== Klebsiella pneumoniae ackA (Acetate kinase) ==

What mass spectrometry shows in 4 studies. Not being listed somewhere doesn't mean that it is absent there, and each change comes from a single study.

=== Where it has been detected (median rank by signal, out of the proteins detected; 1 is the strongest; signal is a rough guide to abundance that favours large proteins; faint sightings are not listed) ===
- cultured cells	rank 400 of 1900 (4 studies, 20 to 750)

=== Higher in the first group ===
- PaDBS1R1 (5.8 µmol/L) vs untreated, in sensitive strain, in PaDBS1R1-sensitive Klebsiella pneumoniae grown in LB medium: 2.8x (n=3)

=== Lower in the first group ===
- resistant vs sensitive strain, both grown with 5.8 µmol/L PaDBS1R1, in PaDBS1R1-resistant Klebsiella pneumoniae grown in LB medium vs PaDBS1R1-sensitive Klebsiella pneumoniae grown in LB medium: 2.1x (n=3)